Nitrososphaera viennensis proteome at 0.1 versus 2 mM inorganic carbon with catalase

Nitrososphaera viennensis is a soil archaeon that oxidizes ammonia for energy and fixes inorganic carbon through the 3-hydroxypropionate/4-hydroxybutyrate cycle. Closed-batch cultures given 0.1 mM inorganic carbon, below the amount a thermodynamic model predicts is needed to use the available ammonia, were compared with cultures given the standard 2 mM. Catalase was added to both to remove hydrogen peroxide.

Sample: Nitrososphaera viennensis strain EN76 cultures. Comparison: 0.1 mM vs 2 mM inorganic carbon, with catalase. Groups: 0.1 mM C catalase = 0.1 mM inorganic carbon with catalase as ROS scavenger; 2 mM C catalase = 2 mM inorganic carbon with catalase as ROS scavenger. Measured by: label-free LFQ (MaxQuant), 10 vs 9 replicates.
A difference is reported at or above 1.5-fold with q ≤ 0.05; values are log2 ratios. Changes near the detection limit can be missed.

Of 1011 proteins compared, 67 were higher and 136 lower in “0.1 mM C catalase” than in “2 mM C catalase”.

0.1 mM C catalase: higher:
NVIE_018980, Putative NAD-dependent alcohol dehydrogenase: +4.4
NVIE_010650, Uncharacterized protein: +4.1
NVIE_003940, CBS domain-containing protein: +2.5
NVIE_011900, Putative pantothenate synthetase: +2.2
NVIE_020330, Acetoacetyl-CoA thiolase: +2.1
accC, Acetyl-CoA/propionyl-CoA carboxylase, biotin carboxylation subunit: +1.8
dps5, Putative ferritin, Dps family protein: +1.6
NVIE_028870, 3-demethylubiquinone-9 3-methyltransferase: +1.5
accB, Acetyl-CoA/ propionyl-CoA carboxylase, carboxyltransferase subunit: +1.5
NVIE_000430, Putative thiamine biosynthesis protein: +1.5
mut, Methylmalonyl-CoA mutase, large subunit: +1.5
glnA, Glutamate-ammonia ligase / Glutamine synthetase: +1.4
NVIE_020320, Putative nucleic-acid-binding protein: +1.3
NVIE_028640, Methylmalonyl-CoA mutase, small subunit, C-terminus: +1.3
sdhB, FeS-center protein of succinate dehydrogenase/fumarate reductase: +1.2
NVIE_027950, Small zinc finger protein HVO-2753-like zinc-binding pocket domain-containing protein: +1.2
NVIE_016160, Peptide/opine/nickel ABC uptake transporter, substrate-binding protein: +1.2
guaB, Inosine-5-monophosphate dehydrogenase: +1.1
NVIE_021020, Putative Zinc uptake transporter, ATP-binding protein: +1.1
NVIE_030150, Thiamine-binding protein domain-containing protein: +1.1
adh4, Putative NAD-dependent alcohol dehydrogenase: +1.1
NVIE_000010, Peptidase: +1.0
NVIE_016590, Uncharacterized protein: +1.0
NVIE_000620, Uncharacterized protein: +1.0
sdhA, Succinate dehydrogenase flavoprotein subunit/fumarate reductase: +1.0
NVIE_027290, Uncharacterized protein: +1.0
NVIE_012010, Uncharacterized protein: +1.0
NVIE_014240, Uncharacterized protein: +0.9
NVIE_007970, Putative FAD/NAD(P)-binding oxidoreductase: +0.9
NVIE_002250, Blue (type 1) copper domain-containing protein: +0.8
thiD, Putative phosphomethylpyrimidine kinase: +0.8
NVIE_013120, Late embryogenesis abundant protein LEA-2 subgroup domain-containing protein: +0.8
NVIE_014350, Uncharacterized protein: +0.8
NVIE_024650, Acetyl-CoA synthetase (ADP-forming): +0.8
NVIE_023080, CARDB domain-containing protein: +0.8
accA, Biotin carboxyl carrier protein of putative acetyl-CoA/ propionyl-CoA carboxylase: +0.8
NVIE_016740, Uncharacterized protein: +0.8
NVIE_000230, Putative ribosome maturation protein SDO1: +0.7
NVIE_023340, Uncharacterized protein: +0.7
sucD, Succinate--CoA ligase: +0.7
NVIE_029250, Putative subtilase family protein: +0.7
ubiX, Flavin prenyltransferase UbiX: +0.7
NVIE_014260, Uncharacterized protein: +0.7
NVIE_001500, Uncharacterized protein: +0.7
NVIE_003120, CoA-binding protein: +0.7
NVIE_014480, Putative glyoxalase/bleomycin resistance domain protein: +0.7
sucC, Succinyl-CoA ligase (ADP-forming) beta subunit: +0.7
NVIE_028260, Oxidoreductase, aldo/keto reductase family: +0.7
mscS, Putative mechanosensitive ion channel MscS: +0.7
NVIE_1297, Uncharacterized protein: +0.7
NVIE_020100, Uncharacterized protein: +0.7
NVIE_010570, Transcription regulator PadR N-terminal domain-containing protein: +0.7
NVIE_006460, ABC efflux transporter, ATP-binding protein: +0.7
NVIE_015060, Luciferase-like monooxygenase family protein: +0.7
NVIE_028510, Uncharacterized protein: +0.7
NVIE_000990, Uncharacterized protein: +0.6
NVIE_012200, 40-residue YVTN family beta-propeller repeat protein: +0.6
amoA, Ammonia monooxygenase subunit A: +0.6
NVIE_028570, CARDB domain-containing protein: +0.6
NVIE_028160, Putative Naphthalene 1,2-dioxygenase system ferredoxin subunit: +0.6
NVIE_030270, SpaA-like prealbumin fold domain-containing protein: +0.6
NVIE_019760, Transcriptional regulator, AsnC family: +0.6
sir, Putative ferredoxin-dependent sulfite reductase: +0.6
gatD, Glutamyl-tRNA(Gln) amidotransferase subunit D: +0.6
NVIE_003330, Putative streptogramin lyase: +0.6
NVIE_027300, Uncharacterized protein: +0.6

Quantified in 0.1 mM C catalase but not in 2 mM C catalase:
NVIE_016960, Uncharacterized protein: 8/10 replicates

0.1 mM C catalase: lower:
NVIE_029640, Voltage-gated potassium channel beta subunit family protein: -3.7
NVIE_027600, Putative polyketide cyclase/dehydrase: -3.7
NVIE_024760, Uncharacterized protein: -2.6
NVIE_022830, Putative beta-lactamase domain protein: -2.4
NVIE_014730, Putative chaperonin Hsp60/Cpn60/TCP-1: -2.3
NVIE_022610, DEAD-box ATP-dependent RNA helicase: -2.2
leuA, 2-isopropylmalate synthase: -2.2
hcs, Putative hydroxymethylglutaryl-CoA synthase: -2.1
NVIE_1457, Uncharacterized protein: -2.1
NVIE_004810, SNF7-domain-containing protein: -2.0
NVIE_011100, Putative transcriptional regulator: -1.8
NVIE_000080, DUF2024 domain-containing protein: -1.8
NVIE_005430, Archaeal coiled-coil protein: -1.8
sufB, FeS cluster assembly protein SufB: -1.7
NVIE_017710, Putative NorQ like ATPase: -1.6
sufA, Fe-S cluster assembly protein sufA: -1.5
cimA, (R)-citramalate synthase: -1.5
glnB, Nitrogen regulatory protein P-II: -1.5
phaC, Poly(R)-hydroxyalkanoic acid synthase: -1.5
NVIE_025970, Putative DNA/RNA-binding protein Alba: -1.4
NVIE_0472, Putative phosphate transport regulator: -1.4
hsp20-1, Putative heat-shock protein Hsp20: -1.4
NVIE_017900, Putative pterin-4-alpha-carbinolamine dehydratase: -1.3
ureG, Urease accessory protein UreG: -1.3
NVIE_026300, DUF2024 family protein: -1.3
trxA2, Thioredoxin: -1.3
NVIE_028610, Methylmalonyl-CoA epimerase: -1.3
NVIE_003770, Iron-sulfur cluster carrier protein: -1.3
NVIE_013460, Putative iron/lead transporter: -1.2
thi4, Thiamine thiazole synthase: -1.2
ef1b, Elongation factor 1-beta: -1.2
NVIE_006130, Uncharacterized protein: -1.2
NVIE_013750, Alkyl hydroperoxide reductase: -1.2
NVIE_008360, Uncharacterized protein: -1.2
tfb3, Transcription initiation factor IIB: -1.2
nusA, Probable transcription termination protein NusA: -1.1
NVIE_014800, Putative GAF sensor protein: -1.1
NVIE_014210, Carboxypeptidase regulatory-like domain-containing protein: -1.1
NVIE_026390, 6-pyruvoyl tetrahydropterin synthase: -1.1
cysM2, Cysteine synthase: -1.0
ilvD, Dihydroxy-acid dehydratase: -1.0
NVIE_005330, Uncharacterized protein: -1.0
NVIE_011170, Uncharacterized protein: -1.0
leuD2, 3-isopropylmalate dehydratase small subunit: -1.0
top6A, Topoisomerase IIB, subunitA: -1.0
NVIE_024700, RPA-like protein: -1.0
NVIE_028010, Uncharacterized protein: -1.0
NVIE_007040, Methyltransferase type 12: -1.0
cobM, Precorrin-4 C11-methyltransferase: -1.0
NVIE_024070, Putative FMN-dependent luciferase-like monooxygenase family protein: -1.0
NVIE_020360, SHOCT domain-containing protein: -1.0
sufC, Putative FeS assembly ATPase SufC: -1.0
phaE, Putative poly(3-hydroxyalkanoate) synthase component: -1.0
argB, Putative: -0.9
serB, Phosphoserine phosphatase SerB: -0.9
NVIE_013080, DUF218 domain-containing protein: -0.9
NVIE_012330, Putative methionine--tRNA ligase: -0.9
NVIE_010480, Putative endoribonuclease L-PSP: -0.9
NVIE_029920, HNH nuclease domain-containing protein: -0.9
arsA, Putative arsenical pump-driving ATPase ArsA: -0.9
NVIE_029940, Uncharacterized protein: -0.9
NVIE_017230, Uncharacterized protein: -0.9
NVIE_020390, Putative helix-turn-helix domain-containing protein: -0.9
purS, Phosphoribosylformylglycinamidine synthase subunit PurS: -0.9
cbiHC, Precorrin-3B methylase: -0.9
NVIE_025170, Uncharacterized protein: -0.8
NVIE_015410, Uncharacterized protein: -0.8
rpl19e, 50S ribosomal protein L19e: -0.8
nac, Nascent polypeptide-associated complex protein: -0.8
NVIE_017240, Uncharacterized protein: -0.8
rpl12p, 50S ribosomal protein L12: -0.8
NVIE_011000, Uncharacterized protein: -0.8
rpl15e, 50S ribosomal protein L15e: -0.8
rps5p, 30S ribosomal protein S5p: -0.8
rpoL, Putative DNA-directed RNA polymerase subunit L: -0.8
tktB, Transketolase, C-terminal subunit: -0.8
NVIE_008260, Uncharacterized protein: -0.8
NVIE_012480, Uncharacterized protein: -0.8
NVIE_024550, Dodecin domain-containing protein: -0.8
rpl39e, 50S ribosomal protein L39e: -0.8
NVIE_000310, Putative Rhodanese-related sulfurtransferase: -0.8
rps24e, Putative 30S ribosomal protein S24e: -0.8
NVIE_016830, DUF87 domain-containing protein: -0.8
lysX2, Lysine biosynthesis enzyme: -0.8
rpl2p, 50S ribosomal protein L2: -0.7
NVIE_022400, Uncharacterized protein: -0.7
NVIE_004960, Uncharacterized protein: -0.7
sufD, Putative FeS cluster assembly protein sufD: -0.7
NVIE_020560, Putative molybdopterin biosynthesis protein MoeB: -0.7
NVIE_004260, dUTPase superfamily protein: -0.7
NVIE_029650, Putative transcriptional regulator, AsnC family: -0.7
NVIE_013790, Transcriptional regulator: -0.7
rps3ae, 30S ribosomal protein S3ae: -0.7
nnrE, NAD(P)H-hydrate epimerase: -0.7
NVIE_002920, Uncharacterized protein: -0.7
rps3p, 30S ribosomal protein S3: -0.7
NVIE_011780, Putative Ferritin superfamily protein: -0.7
rps19p, 30S ribosomal protein S19P: -0.7
rps8p, 30S ribosomal protein S8: -0.7
NVIE_010770, Uncharacterized protein: -0.7
rps17e, 30S ribosomal protein S17e: -0.7
NVIE_019030, Uncharacterized protein: -0.7
NVIE_011030, Thioredoxin domain-containing protein: -0.7
rps13p, 30S ribosomal protein S13: -0.7
NVIE_006260, Putative CoA-binding domain protein: -0.7
trxA1, Putative thioredoxin: -0.6
NVIE_0759, Putative amidophosphoribosyltransferase: -0.6
NVIE_007860, Uncharacterized protein: -0.6
rps4p, 30S ribosomal protein S4: -0.6
NVIE_006680, Uncharacterized protein: -0.6
rpl10p, 50S ribosomal protein L10: -0.6
rpl15p, 50S ribosomal protein L15: -0.6
NVIE_002710, DUF59 domain-containing protein: -0.6
NVIE_024000, Putative thioredoxin (Modular protein): -0.6
NVIE_014250, Uncharacterized protein: -0.6
NVIE_022540, Putative Sm-like ribonucleoprotein, core (Modular protein): -0.6
rps9p, 30S ribosomal protein S9: -0.6
NVIE_014010, Putative metal dependent phosphohydrolase with HD domain: -0.6
NVIE_027440, Activator of Hsp90 ATPase 1 family protein: -0.6
ureE, Putative urease accessory protein UreE: -0.6
rps7, 30S ribosomal protein S7: -0.6
sufS, Cysteine desulfurase/selenocysteine lyase: -0.6
NVIE_1757, Putative RNA polymerase subunit, Rpc34-like: -0.6
NVIE_003690, TRAM domain-containing protein: -0.6
nifU, SUF system FeS cluster assembly protein: -0.6
NVIE_011070, Putative guanosine polyphosphate pyrophosphohydrolase/synthetase: -0.6
rps10p, 30S ribosomal protein S10: -0.6

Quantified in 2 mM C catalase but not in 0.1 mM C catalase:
NVIE_017960, Carbonate dehydratase: 9/9 replicates
psmA2, Proteasome, subunit alpha: 9/9 replicates
NVIE_001320, Phasin domain-containing protein: 8/9 replicates
aniA, Multicopper oxidase type 3: 9/9 replicates
NVIE_012860, Uncharacterized protein: 9/9 replicates
psmB3, Proteasome subunit beta: 9/9 replicates
NVIE_023140, Phasin domain-containing protein: 8/9 replicates
NVIE_015130, CBS and Zinc Finger C2H2 domain-containing membrane protein: 9/9 replicates
NVIE_019250, Multicopper oxidase type 3: 8/9 replicates

Subunits of acetyl-CoA/propionyl-CoA carboxylase, the carboxylating enzyme of the carbon fixation cycle, rise under limitation, as do acetoacetyl-CoA thiolase and methylmalonyl-CoA mutase from the same cycle. The polyhydroxyalkanoate synthase PhaC falls and two phasin-domain proteins were not detected, consistent with less carbon going to storage, and several ribosomal proteins decrease.